## Mus musculus Dennd2b (DENN domain-containing protein 2B)

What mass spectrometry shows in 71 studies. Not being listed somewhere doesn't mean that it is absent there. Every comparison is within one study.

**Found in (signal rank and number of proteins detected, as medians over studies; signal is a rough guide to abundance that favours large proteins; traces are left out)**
- podocytes — rank 1800 of 7400 (1 study)
- muscle stem cells — rank 2000 of 6900 (1 study)
- cardiac outflow tract — rank 2400 of 6200 (1 study)
- C2C12 cells — rank 2700 of 7200 (1 study)
- E0771 cells — rank 2500 of 6000 (1 study)
- fibroblasts — rank 2600 of 6400 (2 studies, 1900 to 3300)
- glomeruli — rank 3400 of 9700 (1 study)
- brain endothelial cells — rank 3300 of 7200 (1 study)
- thoracic aorta — rank 3500 of 7900 (1 study)
- mesangial cells — rank 2300 of 3500 (1 study)
- ileum — rank 3300 of 6100 (1 study)
- pancreas — rank 3800 of 7900 (1 study)
- embryonic fibroblasts — rank 3700 of 6800 (12 studies, middle half 3100 to 4200)
- lung fibroblasts — rank 3800 of 7100 (1 study)
- lung — rank 3800 of 7000 (9 studies, middle half 3200 to 3900)
- stomach — rank 4200 of 7700 (3 studies, 4200 to 5500)
- embryonic stem cells — rank 4000 of 6800 (7 studies, 1400 to 4900)
- glomerulus — rank 3900 of 6300 (3 studies, 3700 to 4400)
- NIH-3T3 cells — rank 4000 of 6800 (1 study)
- kidney glomerulus — rank 4700 of 8800 (1 study)
- mini-oocytes — rank 4100 of 6000 (1 study)
- spleen — rank 4800 of 8200 (4 studies, 3700 to 5300)
- spinal cord stem cell cultures — rank 4700 of 7700 (1 study)
- spermatocytes — rank 4600 of 7000 (1 study)
- pluripotent stem cells — rank 4700 of 7000 (1 study)
- liver — rank 5100 of 7400 (8 studies, middle half 4500 to 6100)
- testis — rank 5600 of 8900 (2 studies, 4600 to 6600)
- anterior presomitic mesoderm — rank 5300 of 7800 (1 study)
- ovary — rank 5400 of 7900 (1 study)
- IMG microglial cells — rank 5700 of 8300 (1 study)
- kidney — rank 7100 of 11000 (1 study)

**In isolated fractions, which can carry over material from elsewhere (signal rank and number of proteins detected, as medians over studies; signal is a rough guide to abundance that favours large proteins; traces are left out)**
- C2C12 cells, nucleus — rank 760 of 5800 (1 study)

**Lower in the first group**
- mouse C3H10T1/2 cells | Acly shRNA knockdown vs control | 2.1-fold (n=3)
- EpCAM+ colonic epithelial cells sorted from distal colon of C57BL/6 mice | wild-type C. rodentium-attached cells (6 dpi) vs uninfected | 1.6-fold (n=3)
- EpCAM+ colonic epithelial cells sorted from distal colon of C57BL/6 mice | CRM12 C. rodentium-attached cells (6 dpi) vs uninfected | 1.6-fold (n=3)
- epiblast-like cells differentiated for 48 h from mouse J1 embryonic stem cells vs naive mouse J1 embryonic stem cells cultured in 2i/LIF | epiblast-like cells (48 h differentiation) vs naive embryonic stem cells, both wild type | 2.9-fold (n=3)
- mouse MBEC4 brain microvascular endothelial cells | low arginine vs normal arginine medium, both with DMSO | 1.6-fold (n=3)
- mouse MBEC4 brain microvascular endothelial cells | low arginine vs normal arginine medium, both with GCN2iB | 1.6-fold (n=3)
- sorted male germ cells from mouse testis | zygotene vs leptotene spermatocytes | 2.7-fold (n=3)

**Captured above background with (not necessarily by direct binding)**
- anti-V5 immunoprecipitates from mouse embryonic fibroblasts expressing V5-tagged ETV1 | V5-ETV1 anti-V5 pull-down vs V5 peptide-competed control | 5.8-fold (n=2)

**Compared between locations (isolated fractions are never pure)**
- Mus musculus nuclear extract | lung vs liver, ZT10 | 3.8-fold higher (n=3)
- Mus musculus | mesangial cells vs endothelial cells | quantified only in mesangial (n=5)

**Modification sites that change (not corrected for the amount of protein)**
- S233 phosphorylation (Q924W7): ULK1/ULK2 double knockout mouse embryonic fibroblasts | HBSS starvation (1 h) vs fed DMEM, in ULK1-re-expressing cells | 2.4-fold lower (n=5)
- S28 phosphorylation (Q924W7): Erk1-knockout, Erk2-null mouse embryonic stem cells expressing analogue-sensitive Erk2 Q103A and inducible cRAF-ErT2 | 4OHT induction of cRAF-ErT2 (2 h) vs non-induced, both with DMSO | 1.6-fold lower (n=3)
- S30 phosphorylation (Q924W7): mouse embryonic stem cells (E14TG2a) differentiated towards epiblast-like cells | 72 h of epiblast-like cell induction vs untreated | 2.2-fold lower (n=4)
- S32 phosphorylation (Q924W7): Erk1-knockout, Erk2-null mouse embryonic stem cells expressing analogue-sensitive Erk2 Q103A and inducible cRAF-ErT2 | 4OHT induction of cRAF-ErT2 (2 h) vs non-induced, both with DMSO | 1.5-fold lower (n=3)
- S330 phosphorylation (Q924W7): mouse embryonic stem cells grown in SILAC medium | etoposide (0.5 µM, 4 h) vs untreated | 2.5-fold lower (n=2)
- S367 phosphorylation (Q924W7): quiescent primary lung fibroblasts from mice, grown to confluence in culture | 32 °C vs 37 °C, both in 350 mOsm/l medium | 1.3-fold higher (n=2)
- S42 phosphorylation (Q924W7): mouse embryonic stem cells (E14TG2a) differentiated towards epiblast-like cells | 30 min of epiblast-like cell induction vs untreated | 5.5-fold higher (n=4)
- S42 phosphorylation (Q924W7): mouse embryonic stem cells (E14TG2a) differentiated towards epiblast-like cells | 1 h of epiblast-like cell induction vs untreated | 4.9-fold higher (n=4)
- S446 phosphorylation (Q924W7): Erk1-knockout, Erk2-null mouse embryonic stem cells expressing analogue-sensitive Erk2 Q103A and inducible cRAF-ErT2 | 4OHT induction of cRAF-ErT2 (2 h) vs non-induced, both with DMSO | 1.5-fold higher (n=3)
- S462 phosphorylation (Q924W7): Erk1-knockout, Erk2-null mouse embryonic stem cells expressing analogue-sensitive Erk2 Q103A and inducible cRAF-ErT2 | 4OHT induction of cRAF-ErT2 (2 h) vs non-induced, both with DMSO | 2-fold higher (n=3)
- S462 phosphorylation (Q924W7): Erk1-knockout, Erk2-null mouse embryonic stem cells expressing analogue-sensitive Erk2 Q103A and inducible cRAF-ErT2 | 1-NM-PP1 vs DMSO pretreatment, both with 4OHT induction | 1.5-fold lower (n=3)
- S476 and/or T479 phosphorylation (Q924W7): mouse embryonic stem cells (E14TG2a) differentiated towards epiblast-like cells | 5 min of epiblast-like cell induction vs untreated | 22-fold lower (n=4)
- S476 and/or T479 phosphorylation (Q924W7): mouse embryonic stem cells (E14TG2a) differentiated towards epiblast-like cells | 24 h of epiblast-like cell induction vs untreated | 9.2-fold lower (n=4)
- S48 phosphorylation (Q924W7): mouse embryonic stem cells (E14TG2a) differentiated towards epiblast-like cells | 30 min of epiblast-like cell induction vs untreated | 5.5-fold higher (n=4)
- S519 phosphorylation (Q924W7): mouse embryonic stem cells (E14TG2a) differentiated towards epiblast-like cells | 5 min of epiblast-like cell induction vs untreated | 12-fold lower (n=4)
- S528 phosphorylation (Q924W7): ULK1/ULK2 double knockout mouse embryonic fibroblasts | HBSS starvation (1 h) vs fed DMEM, in ULK1-re-expressing cells | 1.9-fold lower (n=5)
- S619 phosphorylation (Q924W7): mouse embryonic stem cells (E14TG2a) differentiated towards epiblast-like cells | 6 h of epiblast-like cell induction vs untreated | 4-fold lower (n=4)
- S619 phosphorylation (Q924W7): mouse embryonic stem cells (E14TG2a) differentiated towards epiblast-like cells | 24 h of epiblast-like cell induction vs untreated | 3.1-fold lower (n=4)
- S619 phosphorylation (Q924W7): mouse embryonic stem cells (E14TG2a) differentiated towards epiblast-like cells | 72 h of epiblast-like cell induction vs untreated | 4-fold lower (n=4)
- S83 phosphorylation (Q924W7): Erk1-knockout, Erk2-null mouse embryonic stem cells expressing analogue-sensitive Erk2 Q103A and inducible cRAF-ErT2 | 4OHT induction of cRAF-ErT2 (2 h) vs non-induced, both with DMSO | 1.6-fold higher (n=3)
- S83 and/or S87 phosphorylation (Q924W7): quiescent primary lung fibroblasts from mice, grown to confluence in culture | 32 °C vs 37 °C, both in 350 mOsm/l medium | 1.4-fold higher (n=2)
- S87 phosphorylation (Q924W7): ULK1/ULK2 double knockout mouse embryonic fibroblasts | HBSS starvation (1 h) vs fed DMEM, in ULK1-re-expressing cells | 1.8-fold lower (n=5)
- S87 phosphorylation (Q924W7): Erk1-knockout, Erk2-null mouse embryonic stem cells expressing analogue-sensitive Erk2 Q103A and inducible cRAF-ErT2 | 4OHT induction of cRAF-ErT2 (2 h) vs non-induced, both with DMSO | 1.6-fold higher (n=3)
- Y498 phosphorylation (Q924W7): quiescent primary lung fibroblasts from mice, grown to confluence in culture | 450 mOsm/l medium vs 350 mOsm/l control, both at 37 °C | 1.4-fold higher (n=2)